# TSR3 18S rRNA aminocarboxypropyltransferase in Homo sapiens [Q9UJK0]

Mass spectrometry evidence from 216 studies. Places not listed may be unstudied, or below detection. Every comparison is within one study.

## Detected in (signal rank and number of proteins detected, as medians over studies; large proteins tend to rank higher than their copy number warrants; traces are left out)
cultured breast cell line  rank 2300 of 6900 (1 study)
colon cancer cells  rank 2500 of 6100 (1 study)
Flp-In 293 cells  rank 2900 of 7700 (1 study)
OPM-2 cells  rank 3300 of 8100 (1 study)
skin fibroblasts  rank 3200 of 7300 (2 studies, 2500 to 3900)
HL-60 cells  rank 2300 of 3800 (1 study)
QBI-293 cells  rank 3200 of 7000 (1 study)
OE33 cells  rank 3000 of 5500 (1 study)
SUM159PT cells  rank 3200 of 6000 (2 studies, 3100 to 3300)
LNCaP cells  rank 3700 of 7700 (2 studies, 3100 to 4400)
T-REx-293 cells  rank 4000 of 8900 (1 study)
ES-2 cells  rank 3000 of 4800 (1 study)
MelJuSo cells  rank 3500 of 6700 (1 study)
PC-3 cells  rank 3800 of 7600 (3 studies, 3200 to 6000)
germinal vesicle oocytes  rank 3400 of 6000 (1 study)
LP-1 cells  rank 4000 of 8100 (1 study)
1321N1 cells  rank 4600 of 11000 (1 study)
A431 cells  rank 4000 of 8000 (2 studies, 3800 to 4100)
A375R cells  rank 3400 of 5600 (1 study)
THP-1 cells  rank 3300 of 5400 (2 studies, 2200 to 4500)
A375 cells  rank 3900 of 7400 (6 studies, 3600 to 5900)
A549-ACE2 cells (Homo sapiens with Severe acute respiratory syndrome-related coronavirus)  rank 3500 of 5700 (1 study)
RKO cells  rank 3800 of 7000 (3 studies, 3200 to 4600)
K562 cells  rank 4100 of 7700 (7 studies, 2000 to 5900)
A549 cells  rank 4000 of 7500 (13 studies, middle half 3200 to 4400)
MCF10A cells  rank 4000 of 7300 (4 studies, 3600 to 5000)
HaCaT cells (Homo sapiens with Human alphaherpesvirus 1)  rank 3800 of 6600 (1 study)
LM3 cells  rank 3400 of 5300 (1 study)
lymphoma cell lines  rank 4500 of 9100 (1 study)
Jurkat cells  rank 4200 of 7900 (4 studies, 640 to 4700)
THP-1 macrophages  rank 4000 of 7100 (1 study)
OVCAR-8 cells  rank 3900 of 6600 (1 study)
A549-ACE2 cells  rank 3700 of 6000 (2 studies, 3400 to 4000)
EA.hy926 cells  rank 4200 of 7900 (2 studies, 3800 to 4700)
LS180 cells  rank 5000 of 11000 (1 study)
U2OS cells  rank 4500 of 8700 (3 studies, 4300 to 6100)
HAP1 cells  rank 4000 of 7100 (7 studies, 3000 to 4700)
IGROV1 cells  rank 3400 of 5200 (1 study)
HEK293T cells  rank 4100 of 7200 (14 studies, middle half 3700 to 4400)
HEK293 cells  rank 4100 of 7200 (15 studies, middle half 2800 to 4800)
KM12C cells  rank 4000 of 6800 (1 study)
A549-ACE2 cells (Homo sapiens with Severe acute respiratory syndrome coronavirus 2)  rank 3800 of 6000 (2 studies, 3600 to 4000)
KM12 cells  rank 4000 of 6700 (1 study)
2-cell embryo  rank 3900 of 6100 (1 study)
JHOC-5 cells  rank 4100 of 6900 (2 studies, 3300 to 5000)
HCT116 cells  rank 4400 of 7800 (9 studies, middle half 3600 to 5100)
glioblastoma cells  rank 4200 of 7200 (1 study)
MIA PaCa-2 cells  rank 4200 of 7000 (3 studies, 4100 to 5200)
MCF-7 cells  rank 4500 of 8000 (7 studies, 4100 to 5400)
induced pluripotent stem cells  rank 4400 of 7800 (7 studies, 2900 to 5000)
SW480 cells  rank 4600 of 8200 (4 studies, 4100 to 5300)
THP-1 macrophages (Homo sapiens with Vaccinia virus)  rank 4300 of 7200 (1 study)
MM.1S cells  rank 4100 of 6500 (2 studies, 3000 to 5200)
HT-29 cells  rank 4800 of 8300 (4 studies, 3600 to 5800)
embryonic stem cells  rank 5000 of 9000 (3 studies, 4700 to 6000)
NCI-H1975 cells  rank 4700 of 7900 (1 study)
A2780 cells  rank 4600 of 7600 (2 studies, 3800 to 5400)
T24 cells  rank 4700 of 7700 (2 studies, 3500 to 5900)
bone marrow mesenchymal stem cells  rank 4500 of 7100 (1 study)
skin organoid epidermis  rank 4500 of 7100 (1 study)
HFFF-TERT fibroblasts (Homo sapiens with human cytomegalovirus)  rank 4600 of 7300 (1 study)
SK-MEL-28 cells  rank 5600 of 11000 (1 study)
SW620 cells  rank 4500 of 7000 (2 studies, 4300 to 4700)
LNCaP AI cells  rank 4500 of 6700 (1 study)
NCI-H2030 cells  rank 4800 of 7900 (1 study)
HT-1080 cells  rank 4900 of 8200 (1 study)
Panc-1 cells  rank 5000 of 8400 (3 studies, 3200 to 5000)
HaCaT cells  rank 5000 of 8400 (3 studies, 3600 to 5100)
trophectoderm-like cells  rank 5100 of 8600 (1 study)
A549 cells (Homo sapiens with Influenza A virus)  rank 5200 of 8800 (2 studies, 4900 to 5400)
RC-K8 cells  rank 4900 of 7800 (1 study)
TIG-3 cells  rank 4500 of 6700 (1 study)
293T cells  rank 4800 of 7600 (1 study)
fibroblasts  rank 4900 of 7600 (1 study)
A549 cells (Homo sapiens with Simian adenovirus Y25 with Severe acute respiratory syndrome coronavirus 2)  rank 4500 of 6400 (1 study)
MDA-MB-231 cells  rank 4600 of 6600 (7 studies, 3200 to 6700)
CD4+ T cells  rank 4900 of 7700 (1 study)
LPS141 cells  rank 5100 of 8200 (1 study)
T47D cells  rank 4700 of 6900 (1 study)
SK-MEL-147 cells  rank 5100 of 8000 (1 study)
293T cells (Homo sapiens with Severe acute respiratory syndrome coronavirus 2)  rank 4900 of 7600 (1 study)
mesangial cells  rank 4700 of 6800 (1 study)
SK-MEL-2 cells  rank 5100 of 8000 (1 study)
LS1034 cells  rank 5100 of 7900 (1 study)
LM2 cells  rank 4900 of 7400 (1 study)
Huh7 cells  rank 5900 of 10000 (2 studies, 4300 to 7500)
valve interstitial cells  rank 5100 of 7600 (1 study)
hTERT RPE-1 cells  rank 5200 of 7800 (2 studies, 4700 to 5700)
Calu-3 cells (Homo sapiens with Severe acute respiratory syndrome coronavirus 2)  rank 5100 of 7500 (2 studies, 5000 to 5100)
kidney tubular epithelial cells  rank 5600 of 9200 (1 study)
Calu-3 cells  rank 5100 of 7400 (2 studies)
SH-SY5Y cells  rank 5600 of 8900 (4 studies, 4400 to 6100)
neural progenitor cells  rank 5100 of 7500 (2 studies, 5000 to 5200)
cultured cancer cells  rank 5500 of 8300 (1 study)
HepG2 cells  rank 5300 of 7900 (4 studies, 4700 to 6300)
SNU-C5 cells  rank 5400 of 8000 (1 study)
Huh7 cells (Homo sapiens with Severe acute respiratory syndrome coronavirus 2)  rank 5300 of 7600 (1 study)
embryoid bodies  rank 5900 of 9500 (1 study)
MDA-MB-468 cells  rank 6400 of 11000 (1 study)
SNU-C5 cells (Homo sapiens with Escherichia coli)  rank 5900 of 9100 (1 study)
NCI-H660 cells  rank 6100 of 9500 (1 study)
Merkel cell carcinoma xenograft tumor (Homo sapiens with Mus musculus)  rank 6600 of 11000 (1 study)
foreskin fibroblasts  rank 6000 of 9000 (1 study)
PSN1 cells  rank 6100 of 8900 (1 study)

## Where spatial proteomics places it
nucleus (UniProt gives cytoplasm)  U2OS cells, Flp-In 293 cells
cytosol  NCI-H1975 cells
ribosome  SGBS adipocytes

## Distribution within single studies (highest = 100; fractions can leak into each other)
pleura cancer cell lines 100, central nervous system cancer cell lines 70, kidney cancer cell lines 63, skin cancer cell lines 63, down to bone cancer cell lines 32
G-361 cells 100, SK-MEL-3 cells 93, SH-4 cells 60, RPMI-7951 cells 49, down to A375 cells 39
Jurkat cells 100, A3 cells 82, PF-382 cells 70, MOLT-14 cells 69, down to HPB-ALL cells 24
CAL-33 cells 100, HEK293T cells 75, Jurkat cells 51, SK-N-AS cells 43
PH5CH hepatocytes 100, HLF cells 63, HuH-1 cells 54, HLE cells 50, down to PLC/PRF/5 cells 5
A431 cells 100, Jurkat cells 95, MCF7 cells 90, NCI-H1975 cells 70, down to K562 cells 24
PH5CH-LTm cells 100, PH5CH cells 97, PH5CM-LTb1 cells 83, HLF cells 61, down to PLC/PRF/5 cells 5
K562 cells 100, NOMO-1 cells 48, MOLM-16 cells 34

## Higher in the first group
EBV infection (2 days) vs uninfected [primary B cells isolated from human peripheral blood and cultured]: 2.2-fold (n=3)
BRG1 knockout after 8 months vs early time point [human HCT116 colorectal cancer cells]: 1.3-fold (n=2)
MLN4924 (2 µM, 24 h) vs DMSO [human HEK293T cells]: 1.7-fold (n=3)
MG132 vs DMSO in complete medium [human HEK293T cells]: 2.2-fold (n=4)
NCGC-6782 (1 µM, 24 h) vs DMSO [human HT-1080 cells]: 1.8-fold (n=4)
iPSC 201B7 vs parental dermal fibroblasts [human induced pluripotent stem cells 201B7 vs human dermal fibroblasts HDF1388 in culture]: 3.1-fold (n=3)
passage 0 vs day 17 of differentiation [human induced pluripotent stem cells differentiated into keratinocytes in culture]: 1.6-fold (n=5)
pitavastatin plus GGPP vs pitavastatin alone, in BRAF-inhibitor resistant cells [human K029A melanoma cells]: 1.4-fold (n=3)
stimulation (anti-CD3/CD28, IL-12, IL-18, 18 h) vs IL-2 only [IL-2 expanded human MAIT cells isolated from blood and cultured]: 2.2-fold (n=4)
EZH2 inhibitor vs DMSO [human OCI-Ly18 diffuse large B cell lymphoma cells]: 1.6-fold (n=4)
10 µM TCBPA vs DMSO (8 days) [in vitro differentiated human SGBS adipocytes]: 1.9-fold (n=4)
VZV infection (48 h) vs uninfected [human SK-N-BE2 neuroblastoma cells]: 1.5-fold (n=12)
VZV infection (22 h) vs uninfected [human SK-N-BE2 neuroblastoma cells]: 1.7-fold (n=4)
VZV infection (30 h) vs uninfected [human SK-N-BE2 neuroblastoma cells]: 1.6-fold (n=4)
TBXT-inhibiting DARPin D4 vs control DARPin E3_5, both with non-targeting sgRNA [human UM-Chor1 chordoma cells expressing Cas9]: 1.8-fold (n=3)
TBXT-inhibiting DARPin D4 vs control DARPin E3_5, both with IGFBP3 knockout [human UM-Chor1 chordoma cells expressing Cas9]: 1.5-fold (n=3)
etoposide-resistant WERI-ETOR vs parental WERI-RB1 [human WERI-RB1 retinoblastoma cells]: 2.3-fold (n=5)

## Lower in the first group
vemurafenib (24 h) vs untreated [human A375 melanoma cells]: 1.7-fold (n=3)
gefitinib (48 h) vs untreated, both with control siRNA [human A431 epidermoid carcinoma cells]: 1.4-fold (n=3)
PR8 wild-type influenza A virus infection vs mock [human A549 cells]: quantified only in mock (n=6)
FBL knockdown vs scrambled control, 96 h [cultured human cells]: 1.5-fold (n=3)
embryoid bodies vs iPSCs [embryoid bodies differentiated from human hi12 iPSCs vs human hi12 induced pluripotent stem cells]: 1.7-fold (n=3)
embryoid body differentiation vs undifferentiated stem cells [embryoid bodies differentiated from human H9 embryonic stem cells vs human H9 embryonic stem cells]: 1.9-fold (n=3)
embryoid body differentiation vs undifferentiated stem cells [embryoid bodies differentiated from human HS980 embryonic stem cells vs human HS980 embryonic stem cells]: 1.6-fold (n=3)
orthochromatic stage vs polychromatophilic stage [FACS-sorted erythroid cells from in vitro differentiation of human CD34+ hematopoietic stem and progenitor cells]: 5.1-fold (n=4)
gefitinib-resistant HCC827/GR vs parental HCC827 [human HCC827 lung adenocarcinoma cells]: 7.4-fold (n=3)
BI03058451 (1 µM, 24 h) vs DMSO [human HEK293 cells]: 1.7-fold (n=3)
cycloheximide (100 µg/ml, 24 h) vs DMSO [human HEK293 cells]: 1.6-fold (n=3)
CC-885 (1 µM, 24 h) vs DMSO [human HEK293 cells]: 1.6-fold (n=3)
COX6B1 knockout vs wild type [human HEK293 cells]: quantified only in Wild type (n=3)
doxycycline-induced SPG7 E409Q vs uninduced (DMSO) [human HEK cells with inducible His-tagged SPG7]: 1.9-fold (n=5)
chronic heat stress 39 °C for 4 days vs 37 °C, Hsp90β knockout [human HEK293T cells]: 1.6-fold (n=3)
DMAC1 knockout vs wild type [human HEK293T cells]: 2.3-fold (n=3)
MARCHF6 knockout vs non-targeting control [human HEK293T cells]: 1.5-fold (n=3)
venetoclax-azacitidine resistant subline vs parental [human HL-60 acute myeloid leukemia cells]: 1.8-fold (n=4)
narciclasine (24 h) vs DMSO [human HMC3 microglial cells]: 1.9-fold (n=3)
PHD2 and GSTP1 double knockout vs control [human HT29 colorectal cancer cells]: 2.6-fold (n=3)
day 1 vs day 0 of neuronal differentiation [H9 human embryonic stem cells differentiating into induced neurons by NGN2 induction]: 1.8-fold (n=2)
day 2 vs day 0 of neuronal differentiation [H9 human embryonic stem cells differentiating into induced neurons by NGN2 induction]: 2.4-fold (n=2)
day 4 vs day 0 of neuronal differentiation [H9 human embryonic stem cells differentiating into induced neurons by NGN2 induction]: 3-fold (n=2)
day 6 vs day 0 of neuronal differentiation [H9 human embryonic stem cells differentiating into induced neurons by NGN2 induction]: 3.1-fold (n=2); this study has 3 more such comparisons
day 7 of neuronal induction vs undifferentiated iPSCs [human iPSC-derived cells carrying doxycycline-inducible NGN2, cultured feeder-free]: 3.9-fold (n=3)
day 14 of neuronal induction vs undifferentiated iPSCs [human iPSC-derived cells carrying doxycycline-inducible NGN2, cultured feeder-free]: quantified only in iPSC (n=3)
day 17 of differentiation vs day 0 [human induced pluripotent stem cells differentiated into keratinocytes in culture]: 3.3-fold (n=5)
day 3 of neuronal differentiation vs undifferentiated iPSCs [human KOLF2.1J iPSCs differentiated into neurons in culture]: 4.5-fold (n=5)
day 7 of neuronal differentiation vs undifferentiated iPSCs [human KOLF2.1J iPSCs differentiated into neurons in culture]: 12-fold (n=5)
day 10 of neuronal differentiation vs undifferentiated iPSCs [human KOLF2.1J iPSCs differentiated into neurons in culture]: 17-fold (n=5)
day 14 of neuronal differentiation vs undifferentiated iPSCs [human KOLF2.1J iPSCs differentiated into neurons in culture]: 19-fold (n=5)
day 21 of neuronal differentiation vs undifferentiated iPSCs [human KOLF2.1J iPSCs differentiated into neurons in culture]: 18-fold (n=5)
day 13 of differentiation vs day 0 iPSCs [human Ff-I01 iPSCs differentiated into hepatocyte-like cells in 2D culture]: 1.8-fold (n=3)
day 17 of differentiation vs day 0 iPSCs [human Ff-I01 iPSCs differentiated into hepatocyte-like cells in 2D culture]: 3.8-fold (n=2)
day 21 of differentiation vs day 0 iPSCs [human Ff-I01 iPSCs differentiated into hepatocyte-like cells in 2D culture]: 2.9-fold (n=3)
pitavastatin (24 h) vs DMSO, in BRAF-inhibitor resistant cells [human K029A melanoma cells]: 1.4-fold (n=3)
ATP6V1E1 knockdown vs non-targeting control [lysosomes isolated by Lyso-IP from human K562 CRISPRi cells (total lysosomal extract)]: 2.1-fold (n=3)
LIN28A overexpression vs empty vector [human K562 cells stably transduced with a lentiviral vector]: 1.3-fold (n=3)
differentiation day 1 (24 h) vs proliferating myoblasts (day -1) [immortalized human KM155C25 skeletal muscle satellite cells]: 1.7-fold (n=3)
differentiation day 2 (48 h) vs proliferating myoblasts (day -1) [immortalized human KM155C25 skeletal muscle satellite cells]: 1.6-fold (n=3)
differentiation day 3 (72 h) vs proliferating myoblasts (day -1) [immortalized human KM155C25 skeletal muscle satellite cells]: 1.7-fold (n=3)
differentiation day 4 (96 h) vs proliferating myoblasts (day -1) [immortalized human KM155C25 skeletal muscle satellite cells]: 1.6-fold (n=3)
compound T (48 h) vs DMSO [human LNCaP cells]: 4.7-fold (n=3)
STARD7 shRNA knockdown vs control shRNA [human MCF7 breast cancer cells]: 2.4-fold (n=3)
tamoxifen-resistant (TAMR) vs parental, both serum-starved and unstimulated [human MCF7 breast cancer cells]: 2.6-fold (n=3)
CD44 siRNA knockdown vs control [human MDA-MB-231 breast cancer cells]: 1.4-fold (n=3)
palbociclib (7 days) vs DMSO, in serum-containing medium [human MDA-MB-231 breast cancer cells]: 1.8-fold (n=2)
palbociclib (7 days) vs DMSO, serum-free medium for the last 24 h [human MDA-MB-231 breast cancer cells]: 2.2-fold (n=3)
TR-57 (150 nM, 48 h) vs DMSO vehicle [human MDA-MB-231 triple-negative breast cancer cells]: 2.2-fold (n=11)
WEHI-092 (10 µM, 24 h) vs DMSO [human MDA-MB-231 breast cancer cells]: 1.5-fold (n=5)
WEHI-092 (24 h) vs DMSO [human MDA-MB-231 breast cancer cells]: 1.5-fold (n=5)
JPH203 vs untreated [human MIA PaCa-2 pancreatic cancer cells]: 1.6-fold (n=3)
YKL-06-102 (24 h) vs DMSO [human MM.1S multiple myeloma cells]: 1.4-fold (n=2)
E14 (1 µM, 18 h) vs DMSO [human MM.1S multiple myeloma cells]: 1.7-fold (n=4)
IFN-γ (48 h) vs no IFN-γ, both with PTP4A1 siRNA [human NCI-H1944 lung adenocarcinoma cells]: 1.4-fold (n=3)
compound T (48 h) vs DMSO [human NCI-H660 cells]: 2-fold (n=3)
doxycycline-induced CDS2 knockout vs DMSO vehicle [human OMM2.5 uveal melanoma cells expressing Cas9 with a doxycycline-inducible CDS2 sgRNA]: 1.3-fold (n=3)
RMC-7977 (168 h) vs DMSO [human PANC-1 pancreatic cancer cells]: 2.3-fold (n=3)
sotorasib (5 days) vs DMSO [human pancreatic ductal adenocarcinoma cells]: 1.8-fold (n=3)
JWJ-01-306 (5 days) vs DMSO [human pancreatic ductal adenocarcinoma cells]: 1.9-fold (n=3)
compound T (48 h) vs DMSO [human PC3 cells]: 2.8-fold (n=3)
day 3 vs day 0 of neuronal induction, 2D culture [human ReNcell neural stem cells differentiated into neurons]: 1.7-fold (n=2)
day 8 vs day 0 of neuronal induction, 2D culture [human ReNcell neural stem cells differentiated into neurons]: 1.8-fold (n=2)
day 18 vs day 0 of neuronal induction, 2D culture [human ReNcell neural stem cells differentiated into neurons]: 1.5-fold (n=2)
day 3 vs day 0 of neuronal induction, 3D culture [human ReNcell neural stem cells differentiated into neurons]: 1.4-fold (n=2)
day 8 vs day 0 of neuronal induction, 3D culture [human ReNcell neural stem cells differentiated into neurons]: 1.3-fold (n=2)
palbociclib 6 days vs 2 days [human RPE1 cells arrested in G1 with palbociclib]: 1.6-fold (n=3)
differentiation for 10 days vs undifferentiated, wild type [human SH-SY5Y neuroblastoma cells]: 1.6-fold (n=3)
hypoxia vs normoxia, both at pH 7.4 [human SW1222 colorectal cancer cells]: 1.8-fold (n=3)
hypoxia vs normoxia, both at pH 6.4 [human SW1222 colorectal cancer cells]: 2.2-fold (n=3)
acidic pH 6.4 vs pH 7.4, both in hypoxia [human SW1222 colorectal cancer cells]: 1.8-fold (n=3)
SW620 vs SW480 cells [human SW620 colorectal adenocarcinoma cells vs human SW480 colorectal adenocarcinoma cells]: 1.8-fold (n=3)
MVA infection (12 h) vs mock-infected (12 h) [PMA-differentiated human THP-1 macrophages]: 1.7-fold (n=2)
MVA infection with cytosine arabinoside (12 h) vs mock-infected (12 h) [PMA-differentiated human THP-1 macrophages]: 1.6-fold (n=2)
heat-inactivated MVA (12 h) vs mock-infected (12 h) [PMA-differentiated human THP-1 macrophages]: 1.5-fold (n=2)
DON vs untreated [human U1 promonocytic cells latently infected with HIV-1]: 1.5-fold (n=3)
DON plus prostratin vs untreated [human U1 promonocytic cells latently infected with HIV-1]: 1.5-fold (n=3)
temozolomide for 3 days vs untreated [human U251 glioblastoma cells under continuous temozolomide treatment]: 1.6-fold (n=5)
temozolomide for 6 days vs untreated [human U251 glioblastoma cells under continuous temozolomide treatment]: 1.5-fold (n=5)

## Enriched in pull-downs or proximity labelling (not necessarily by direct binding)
ADAR1 p150 wild-type bait vs GFP control bait, interferon treated [tagged-bait pull-downs from human Flp-In T-REx 293 cells]: 9.5-fold (n=3)

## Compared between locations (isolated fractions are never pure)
HepG2 cells vs PH5CH hepatocytes [Homo sapiens]: 6.3-fold lower (n=3)
HLE cells vs PH5CH hepatocytes [Homo sapiens]: 2-fold lower (n=3)

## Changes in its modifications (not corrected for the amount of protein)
S259 phosphorylation (Q9UJK0): DYRK1A(WT)-SFB overexpression vs parental [human RPE-1 retinal pigment epithelial cells]: 1.3-fold higher (n=4)
S281 phosphorylation (Q9UJK0): USP7 inhibitor (4 h) vs untreated [human retinal pigment epithelial cells]: 1.5-fold lower (n=2)